## Staphylococcus aureus proteins enriched by nitroimidazole probe ABP4 at 2 µM versus DMSO

Live Staphylococcus aureus cells were treated with ABP4, an alkyne-modified activity-based probe derived from an indolin-2-one nitroimidazole antibiotic. Labelled proteins were clicked to biotin after lysis, enriched on avidin beads and compared with DMSO-treated controls. Topoisomerase IV, made of ParC and ParE subunits, unlinks daughter chromosomes after replication and is the target of fluoroquinolones such as ciprofloxacin. Unlike classic nitroimidazoles, which act only through reductive DNA damage in anaerobes, the study found these compounds also inhibit this enzyme.

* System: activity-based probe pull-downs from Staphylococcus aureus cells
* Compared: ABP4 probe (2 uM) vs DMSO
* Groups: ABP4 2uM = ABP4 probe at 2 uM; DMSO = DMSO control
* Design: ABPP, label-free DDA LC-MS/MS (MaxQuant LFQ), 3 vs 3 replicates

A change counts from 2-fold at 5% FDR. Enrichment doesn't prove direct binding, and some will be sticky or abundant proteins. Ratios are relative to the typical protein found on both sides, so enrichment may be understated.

Of 910 proteins compared, 12 were enriched.

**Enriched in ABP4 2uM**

| gene name | protein name | fold change | replicates agreeing | q |
| --- | --- | --- | --- | --- |
| SAOUHSC_02778 | Uncharacterized oxidoreductase SAOUHSC_02778 | 19-fold | 3/3 | 3e-05 |
| parE | DNA topoisomerase 4 subunit B | 5.2-fold | 3/3 | 0.001 |
| sbi | Immunoglobulin-binding protein Sbi | 3.7-fold | 3/3 | 0.001 |
| SAOUHSC_02912 | 3-dmu-9_3-mt domain-containing protein | 3-fold | 3/3 | 0.0008 |
| hly | Alpha-hemolysin | 2.9-fold | 3/3 | 0.001 |
| SAOUHSC_00562 | Phosphomethylpyrimidine kinase | 2.8-fold | 3/3 | 5e-05 |
| sdrD | Serine-aspartate repeat-containing protein D | 2.7-fold | 3/3 | 0.003 |
| azoR | FMN-dependent NADH:quinone oxidoreductase | 2.6-fold | 3/3 | 0.003 |
| isaA | Probable transglycosylase IsaA | 2.4-fold | 3/3 | 0.001 |
| SAOUHSC_00835 | Arsenate reductase | 2.4-fold | 3/3 | 0.0008 |
| rplW | Large ribosomal subunit protein uL23 | 2.3-fold | 3/3 | 0.001 |
| trmFO | Methylenetetrahydrofolate--tRNA-(uracil-5-)-methyltransferase TrmFO | 2-fold | 3/3 | 0.0007 |

Besides the highly enriched oxidoreductase SAOUHSC_02778, ParE is enriched about 5-fold. ParE is the ATP-binding subunit of topoisomerase IV, so the probe reaches an essential DNA-replication enzyme. Surface and secreted proteins such as Sbi, alpha-hemolysin, SdrD and IsaA are also enriched.